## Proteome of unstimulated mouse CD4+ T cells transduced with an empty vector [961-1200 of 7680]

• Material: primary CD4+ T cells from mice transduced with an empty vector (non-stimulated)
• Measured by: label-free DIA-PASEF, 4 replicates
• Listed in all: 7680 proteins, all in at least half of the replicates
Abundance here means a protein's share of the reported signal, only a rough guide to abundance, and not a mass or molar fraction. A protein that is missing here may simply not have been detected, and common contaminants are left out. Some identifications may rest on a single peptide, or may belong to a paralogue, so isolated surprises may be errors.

| rank | gene | description | share (%) |
| --- | --- | --- | --- |
| 961 | G6pdx | Glucose-6-phosphate 1-dehydrogenase X | 0.02 |
| 962 | Nedd8 | Ubiquitin-like protein NEDD8 | 0.02 |
| 963 | Ppp2ca | Serine/threonine-protein phosphatase 2A catalytic subunit alpha isoform | 0.02 |
| 964 | Lars1 | Leucine--tRNA ligase, cytoplasmic | 0.02 |
| 965 | Timm50 | Mitochondrial import inner membrane translocase subunit TIM50 | 0.02 |
| 966 | Kpna4 | Importin subunit alpha-3 | 0.02 |
| 967 | Qdpr | Dihydropteridine reductase | 0.02 |
| 968 | Pycard | Apoptosis-associated speck-like protein containing a CARD | 0.02 |
| 969 | Birc6 | Dual E2 ubiquitin-conjugating enzyme/E3 ubiquitin-protein ligase BIRC6 | 0.02 |
| 970 | Sh3bgrl | Adapter Sh3bgrl | 0.02 |
| 971 | Uqcrb | Cytochrome b-c1 complex subunit 7 | 0.02 |
| 972 | Ostf1 | Osteoclast-stimulating factor 1 | 0.02 |
| 973 | Mrto4 | mRNA turnover protein 4 homolog | 0.02 |
| 974 | Ncapg | Non-SMC condensin I complex, subunit G | 0.02 |
| 975 | Mlec | Malectin | 0.02 |
| 976 | Slc25a11 | Mitochondrial 2-oxoglutarate/malate carrier protein | 0.02 |
| 977 | Stoml2 | Stomatin-like protein 2, mitochondrial | 0.02 |
| 978 | Smc1a | Structural maintenance of chromosomes protein 1A | 0.02 |
| 979 | Gmps | GMP synthase [glutamine-hydrolyzing] | 0.02 |
| 980 | Ube2k | Ubiquitin-conjugating enzyme E2 K | 0.02 |
| 981 | Cyp51a1 | Lanosterol 14-alpha demethylase | 0.02 |
| 982 | Atp2a2 | Sarcoplasmic/endoplasmic reticulum calcium ATPase 2 | 0.02 |
| 983 | Lonp1 | Lon protease homolog, mitochondrial | 0.019 |
| 984 | Tfg | TFG protein | 0.019 |
| 985 | Lman2 | Vesicular integral-membrane protein VIP36 | 0.019 |
| 986 | Arglu1 | Arginine and glutamate-rich protein 1 | 0.019 |
| 987 | Cd48 | CD48 antigen | 0.019 |
| 988 | Dnajc2 | DnaJ homolog subfamily C member 2 | 0.019 |
| 989 | Ppp2r2a | Serine/threonine-protein phosphatase 2A 55 kDa regulatory subunit B alpha isoform | 0.019 |
| 990 | Cnpy2 | Protein canopy homolog 2 | 0.019 |
| 991 | Stk39 | STE20/SPS1-related proline-alanine-rich protein kinase | 0.019 |
| 992 | Pfkl | ATP-dependent 6-phosphofructokinase, liver type | 0.019 |
| 993 | Prep | Prolyl endopeptidase | 0.019 |
| 994 | Nampt | Nicotinamide phosphoribosyltransferase | 0.019 |
| 995 | Srsf4 | Serine and arginine-rich splicing factor 4 | 0.019 |
| 996 | Ndufv2 | NADH dehydrogenase [ubiquinone] flavoprotein 2, mitochondrial | 0.019 |
| 997 | Fkbp5 | Peptidyl-prolyl cis-trans isomerase FKBP5 | 0.019 |
| 998 | Kpna3 | Importin subunit alpha-4 | 0.019 |
| 999 | Btf3 | Transcription factor BTF3 | 0.019 |
| 1000 | Sh2d1a | SH2 domain-containing protein 1A | 0.019 |
| 1001 | Tomm40 | Mitochondrial import receptor subunit TOM40 homolog | 0.019 |
| 1002 | Ubl5 | Ubiquitin-like protein 5 | 0.019 |
| 1003 | Rdx | Radixin | 0.019 |
| 1004 | Rbm25 | RNA-binding protein 25 | 0.019 |
| 1005 | Pabpn1 | Polyadenylate-binding protein 2 | 0.019 |
| 1006 | Psmd4 | 26S proteasome non-ATPase regulatory subunit 4 | 0.019 |
| 1007 | Ndufs1 | NADH-ubiquinone oxidoreductase 75 kDa subunit, mitochondrial | 0.019 |
| 1008 | Son | Son DNA binding protein | 0.019 |
| 1009 | Sec22b | Vesicle-trafficking protein SEC22b | 0.019 |
| 1010 | Nsun2 | RNA cytosine C(5)-methyltransferase NSUN2 | 0.019 |
| 1011 | Nup210 | Nuclear pore membrane glycoprotein 210 | 0.019 |
| 1012 | Vapa | Vesicle-associated membrane protein-associated protein A | 0.019 |
| 1013 | Rexo2 | Oligoribonuclease, mitochondrial | 0.019 |
| 1014 | Ddx6 | Probable ATP-dependent RNA helicase DDX6 | 0.019 |
| 1015 | B4galnt1 | Beta-1,4 N-acetylgalactosaminyltransferase 1 | 0.019 |
| 1016 | Idh3g | Isocitrate dehydrogenase [NAD] subunit gamma 1, mitochondrial | 0.019 |
| 1017 | Pik3r1 | Phosphatidylinositol 3-kinase regulatory subunit alpha | 0.019 |
| 1018 | Cyfip2 | Cytoplasmic FMR1-interacting protein 2 | 0.019 |
| 1019 | Cdc73 | Parafibromin | 0.019 |
| 1020 | Sar1a | SAR1 gene homolog A (S. cerevisiae) | 0.019 |
| 1021 | Naa10 | N-alpha-acetyltransferase 10 | 0.019 |
| 1022 | Hadh | Hydroxyacyl-coenzyme A dehydrogenase, mitochondrial | 0.019 |
| 1023 | Lsm12 | Protein LSM12 | 0.019 |
| 1024 | Vav1 | Proto-oncogene vav | 0.018 |
| 1025 | Wars1 | Tryptophan--tRNA ligase, cytoplasmic | 0.018 |
| 1026 | Tial1 | Nucleolysin TIAR | 0.018 |
| 1027 | Ebp | 3-beta-hydroxysteroid-Delta(8),Delta(7)-isomerase | 0.018 |
| 1028 | Cyc1 | Cytochrome c1, heme protein, mitochondrial | 0.018 |
| 1029 | Nfkb1 | Nuclear factor NF-kappa-B p105 subunit | 0.018 |
| 1030 | Tgtp2/Tgtp1 | T-cell-specific guanine nucleotide triphosphate-binding protein 2 | 0.018 |
| 1031 | Ogdh | 2-oxoglutarate dehydrogenase complex component E1 | 0.018 |
| 1032 | Prps1l1 | ribose-phosphate diphosphokinase | 0.018 |
| 1033 | Rab2a | Ras-related protein Rab-2A | 0.018 |
| 1034 | Rps6ka1 | non-specific serine/threonine protein kinase | 0.018 |
| 1035 | Eif1 | Eukaryotic translation initiation factor 1 | 0.018 |
| 1036 | Actl6a | Actin-like protein 6A | 0.018 |
| 1037 | C3 | Complement C3 | 0.018 |
| 1038 | Txndc17 | Thioredoxin domain-containing protein 17 | 0.018 |
| 1039 | Tmed2 | Transmembrane emp24 domain-containing protein 2 | 0.018 |
| 1040 | Lrch4 | Leucine-rich repeat and calponin homology domain-containing protein 4 | 0.018 |
| 1041 | RTRAF | RNA transcription, translation and transport factor protein | 0.018 |
| 1042 | Gtpbp4 | GTP-binding protein 4 | 0.018 |
| 1043 | Thumpd1 | THUMP domain-containing protein 1 | 0.018 |
| 1044 | Apex1 | DNA repair nuclease/redox regulator APEX1 | 0.018 |
| 1045 | Oat | Ornithine aminotransferase, mitochondrial | 0.018 |
| 1046 | Hyou1 | Hypoxia up-regulated protein 1 | 0.018 |
| 1047 | Sp110 | Sp110 nuclear body protein | 0.018 |
| 1048 | Anxa7 | Annexin A7 | 0.018 |
| 1049 | Cast | Calpastatin | 0.018 |
| 1050 | Rer1 | Protein RER1 | 0.018 |
| 1051 | Sf3b4 | Splicing factor 3B subunit 4 | 0.018 |
| 1052 | Vps35 | Vacuolar protein sorting-associated protein 35 | 0.018 |
| 1053 | Ctsc | Dipeptidyl peptidase 1 | 0.018 |
| 1054 | Eef1e1 | Eukaryotic translation elongation factor 1 epsilon-1 | 0.018 |
| 1055 | Snw1 | SNW domain-containing protein 1 | 0.018 |
| 1056 | Arl8b | ADP-ribosylation factor-like protein 8B | 0.018 |
| 1057 | Cd6 | T-cell differentiation antigen CD6 | 0.018 |
| 1058 | Arhgap45 | Rho GTPase activating protein 45 | 0.018 |
| 1059 | Hpcal1 | Hippocalcin-like protein 1 | 0.018 |
| 1060 | H3-3a | Histone H3.3 | 0.018 |
| 1061 | Sell | L-selectin | 0.018 |
| 1062 | Pspc1 | Paraspeckle component 1 | 0.018 |
| 1063 | Clic4 | Chloride intracellular channel protein 4 | 0.018 |
| 1064 | Hars2 | Histidine--tRNA ligase, mitochondrial | 0.018 |
| 1065 | Uchl3 | Ubiquitin carboxyl-terminal hydrolase isozyme L3 | 0.018 |
| 1066 | Bax | Apoptosis regulator BAX | 0.018 |
| 1067 | S100a6 | Protein S100-A6 | 0.018 |
| 1068 | Kcnab2 | Voltage-gated potassium channel subunit beta-2 | 0.018 |
| 1069 | Trir | Telomerase RNA component interacting RNase | 0.018 |
| 1070 | Ctsz | Cathepsin Z | 0.017 |
| 1071 | Kng2 | Kininogen 2 | 0.017 |
| 1072 | Srpk1 | SRSF protein kinase 1 | 0.017 |
| 1073 | Lnpep | Leucyl-cystinyl aminopeptidase | 0.017 |
| 1074 | Trbc1 | T cell receptor beta, constant region 1 | 0.017 |
| 1075 | Myl1 | Myosin light chain 1/3, skeletal muscle isoform | 0.017 |
| 1076 | Hat1 | Histone acetyltransferase type B catalytic subunit | 0.017 |
| 1077 | Anxa11 | Annexin A11 | 0.017 |
| 1078 | Frg1 | Protein FRG1 | 0.017 |
| 1079 | Vps29 | Vacuolar protein sorting-associated protein 29 | 0.017 |
| 1080 | Fgb | Fibrinogen beta chain | 0.017 |
| 1081 | Cnot8 | CCR4-NOT transcription complex subunit 8 | 0.017 |
| 1082 | Eif4b | Eukaryotic translation initiation factor 4B | 0.017 |
| 1083 | Lsm14a | Protein LSM14 homolog A | 0.017 |
| 1084 | Dpp3 | Dipeptidyl peptidase 3 | 0.017 |
| 1085 | Tmx1 | Thioredoxin-related transmembrane protein 1 | 0.017 |
| 1086 | Phf5a | PHD finger-like domain-containing protein 5A | 0.017 |
| 1087 | Septin6 | Septin-6 | 0.017 |
| 1088 | Ncaph | Condensin complex subunit 2 | 0.017 |
| 1089 | Grhpr | Glyoxylate reductase/hydroxypyruvate reductase | 0.017 |
| 1090 | Usp14 | Ubiquitin carboxyl-terminal hydrolase 14 | 0.017 |
| 1091 | Arl6ip5 | PRA1 family protein 3 | 0.017 |
| 1092 | Prkaca | cAMP-dependent protein kinase catalytic subunit alpha | 0.017 |
| 1093 | Bcl7b | B-cell CLL/lymphoma 7 protein family member B | 0.017 |
| 1094 | Cr1l | Complement component receptor 1-like protein | 0.017 |
| 1095 | Dnajb11 | DnaJ homolog subfamily B member 11 | 0.017 |
| 1096 | Strap | Serine-threonine kinase receptor-associated protein | 0.017 |
| 1097 | Htatip2 | Protein HTATIP2 | 0.017 |
| 1098 | Stk24 | Serine/threonine-protein kinase 24 | 0.017 |
| 1099 | Gls | Glutaminase kidney isoform, mitochondrial | 0.017 |
| 1100 | Ppm1g | Protein phosphatase 1G | 0.017 |
| 1101 | Ythdf2 | YTH domain-containing family protein 2 | 0.017 |
| 1102 | Msh6 | DNA mismatch repair protein Msh6 | 0.017 |
| 1103 | Grpel1 | GrpE protein homolog 1, mitochondrial | 0.017 |
| 1104 | Il2ra | Interleukin-2 receptor subunit alpha | 0.017 |
| 1105 | Ebna1bp2 | Probable rRNA-processing protein EBP2 | 0.017 |
| 1106 | Smchd1 | Structural maintenance of chromosomes flexible hinge domain-containing protein 1 | 0.017 |
| 1107 | Fam98b | Protein FAM98B | 0.017 |
| 1108 | Hspa14 | Heat shock 70 kDa protein 14 | 0.017 |
| 1109 | Arhgef6 | Rho guanine nucleotide exchange factor 6 | 0.017 |
| 1110 | Pura | Transcriptional activator protein Pur-alpha | 0.017 |
| 1111 | Xrn2 | 5'-3' exoribonuclease 2 | 0.017 |
| 1112 | Copg1 | Coatomer subunit gamma-1 | 0.017 |
| 1113 | Foxk1 | Forkhead box protein K1 | 0.017 |
| 1114 | Pbdc1 | Protein PBDC1 | 0.017 |
| 1115 | Srp54 | Signal recognition particle subunit SRP54 | 0.017 |
| 1116 | Snrnp40 | U5 small nuclear ribonucleoprotein 40 kDa protein | 0.016 |
| 1117 | Utrn | Utrophin | 0.016 |
| 1118 | Selenoh | Selenoprotein H | 0.016 |
| 1119 | Nsf | Vesicle-fusing ATPase | 0.016 |
| 1120 | Ptpa | Serine/threonine-protein phosphatase 2A activator | 0.016 |
| 1121 | Cd82 | CD82 antigen | 0.016 |
| 1122 | Lypla2 | Acyl-protein thioesterase 2 | 0.016 |
| 1123 | Ctps1 | CTP synthase 1 | 0.016 |
| 1124 | Ldhb | L-lactate dehydrogenase B chain | 0.016 |
| 1125 | Blmh | Bleomycin hydrolase | 0.016 |
| 1126 | Ube2v1 | Ubiquitin-conjugating enzyme E2 variant 1 | 0.016 |
| 1127 | Cpne3 | Copine-3 | 0.016 |
| 1128 | Ndufa8 | NADH dehydrogenase [ubiquinone] 1 alpha subcomplex subunit 8 | 0.016 |
| 1129 | Hnrnpll | Heterogeneous nuclear ribonucleoprotein L-like | 0.016 |
| 1130 | Rpl37 | Large ribosomal subunit protein eL37 | 0.016 |
| 1131 | Cfdp1 | Craniofacial development protein 1 | 0.016 |
| 1132 | Themis | Protein THEMIS | 0.016 |
| 1133 | Dpp4 | Dipeptidyl peptidase 4 | 0.016 |
| 1134 | Cat | Catalase | 0.016 |
| 1135 | Smc3 | Structural maintenance of chromosomes protein 3 | 0.016 |
| 1136 | Tmed7 | Transmembrane p24 trafficking protein 7 | 0.016 |
| 1137 | Rae1 | mRNA export factor | 0.016 |
| 1138 | Hsd17b12 | Very-long-chain 3-oxoacyl-CoA reductase | 0.016 |
| 1139 | Purb | Transcriptional regulator protein Pur-beta | 0.016 |
| 1140 | Smarcc1 | SWI/SNF complex subunit SMARCC1 | 0.016 |
| 1141 | Snx2 | Sorting nexin-2 | 0.016 |
| 1142 | Safb2 | Scaffold attachment factor B2 | 0.016 |
| 1143 | Puf60 | Poly(U)-binding-splicing factor PUF60 | 0.016 |
| 1144 | Gnpda1 | Glucosamine-6-phosphate deaminase 1 | 0.016 |
| 1145 | Pcmt1 | Protein-L-isoaspartate(D-aspartate) O-methyltransferase | 0.016 |
| 1146 | Gvin1 | Interferon-induced very large GTPase 1 | 0.016 |
| 1147 | Coro7 | Coronin-7 | 0.016 |
| 1148 | Ncapd2 | Condensin complex subunit 1 | 0.016 |
| 1149 | Myg1 | MYG1 exonuclease | 0.016 |
| 1150 | Rab6a | Ras-related protein Rab-6A | 0.016 |
| 1151 | Rasal3 | RAS protein activator like-3 | 0.016 |
| 1152 | Egln1 | Egl nine homolog 1 | 0.016 |
| 1153 | Elmo1 | Engulfment and cell motility protein 1 | 0.016 |
| 1154 | Pfdn6 | Prefoldin subunit 6 | 0.016 |
| 1155 | Fnbp1 | Formin-binding protein 1 | 0.016 |
| 1156 | Capn1 | Calpain-1 catalytic subunit | 0.016 |
| 1157 | Ahcyl1 | S-adenosylhomocysteine hydrolase-like protein 1 | 0.016 |
| 1158 | Cd28 | T-cell-specific surface glycoprotein CD28 | 0.016 |
| 1159 | Msh2 | DNA mismatch repair protein Msh2 | 0.016 |
| 1160 | Tmx3 | Protein disulfide-isomerase TMX3 | 0.016 |
| 1161 | Ranbp3 | RAN binding protein 3 | 0.016 |
| 1162 | Cab39 | Calcium-binding protein 39 | 0.016 |
| 1163 | Adnp | Activity-dependent neuroprotector homeobox protein | 0.016 |
| 1164 | Sin3a | Paired amphipathic helix protein Sin3a | 0.016 |
| 1165 | Acat2 | Acetyl-CoA acetyltransferase, cytosolic | 0.016 |
| 1166 | Pygb | Glycogen phosphorylase, brain form | 0.016 |
| 1167 | Parp1 | Poly [ADP-ribose] polymerase | 0.016 |
| 1168 | Sacm1l | Phosphatidylinositol-3-phosphatase SAC1 | 0.016 |
| 1169 | Erp44 | Endoplasmic reticulum resident protein 44 | 0.015 |
| 1170 | Mrpl12 | Large ribosomal subunit protein bL12m | 0.015 |
| 1171 | Ap1m1 | AP-1 complex subunit mu-1 | 0.015 |
| 1172 | Hsph1 | Heat shock protein 105 kDa | 0.015 |
| 1173 | Ndufs2 | NADH dehydrogenase [ubiquinone] iron-sulfur protein 2, mitochondrial | 0.015 |
| 1174 | Ptms | Parathymosin | 0.015 |
| 1175 | Ndufa13 | NADH dehydrogenase [ubiquinone] 1 alpha subcomplex subunit 13 | 0.015 |
| 1176 | Tspo | Translocator protein | 0.015 |
| 1177 | Actr1a | Alpha-centractin | 0.015 |
| 1178 | Mri1 | Methylthioribose-1-phosphate isomerase | 0.015 |
| 1179 | Ap2b1 | AP-2 complex subunit beta | 0.015 |
| 1180 | Pitpnb | Phosphatidylinositol transfer protein beta isoform | 0.015 |
| 1181 | Arhgap9 | ArhGAP9 | 0.015 |
| 1182 | Tcerg1 | Transcription elongation regulator 1 | 0.015 |
| 1183 | Cbr1 | Carbonyl reductase [NADPH] 1 | 0.015 |
| 1184 | Echs1 | Enoyl-CoA hydratase, mitochondrial | 0.015 |
| 1185 | Ak3 | GTP:AMP phosphotransferase AK3, mitochondrial | 0.015 |
| 1186 | Srprb | Signal recognition particle receptor subunit beta | 0.015 |
| 1187 | Sbds | Ribosome maturation protein SBDS | 0.015 |
| 1188 | Prmt5 | Protein arginine N-methyltransferase 5 | 0.015 |
| 1189 | Mtrex | Exosome RNA helicase MTR4 | 0.015 |
| 1190 | Eno3 | Beta-enolase | 0.015 |
| 1191 | Nudcd2 | NudC domain-containing protein 2 | 0.015 |
| 1192 | Ripk3 | Receptor-interacting serine/threonine-protein kinase 3 | 0.015 |
| 1193 | Larp1 | La-related protein 1 | 0.015 |
| 1194 | Ndufa2 | NADH dehydrogenase [ubiquinone] 1 alpha subcomplex subunit 2 | 0.015 |
| 1195 | Naa15 | N(alpha)-acetyltransferase 15, NatA auxiliary subunit | 0.015 |
| 1196 | Prkar1a | cAMP-dependent protein kinase type I-alpha regulatory subunit | 0.015 |
| 1197 | Fam3c | Protein FAM3C | 0.015 |
| 1198 | Patz1 | POZ (BTB) and AT hook-containing zinc finger 1 | 0.015 |
| 1199 | Rfc4 | Replication factor C subunit 4 | 0.015 |
| 1200 | Uggt1 | UDP-glucose:glycoprotein glucosyltransferase 1 | 0.015 |